**A0A3Q7ERM4 (Malonyl-CoA:ACP transacylase (MAT) domain-containing protein) in Solanum lycopersicum**

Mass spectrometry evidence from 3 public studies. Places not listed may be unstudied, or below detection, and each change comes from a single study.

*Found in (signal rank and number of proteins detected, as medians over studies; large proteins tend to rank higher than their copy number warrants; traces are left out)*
  stamen  no. 760 of 2100 (1 study)
  leaf  no. 1400 of 2100 (1 study)

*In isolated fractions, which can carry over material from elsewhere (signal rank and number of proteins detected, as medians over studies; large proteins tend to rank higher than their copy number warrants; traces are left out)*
  phloem exudate  no. 460 of 1900 (1 study)